## 9E-Tetradecenoic acid

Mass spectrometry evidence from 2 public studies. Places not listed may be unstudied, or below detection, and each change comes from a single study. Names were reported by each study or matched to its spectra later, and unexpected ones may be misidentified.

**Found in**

- blood serum (Homo sapiens); 1 study
- feces (Mus musculus); 1 study
- feces (Mus musculus with Limosilactobacillus reuteri); 1 study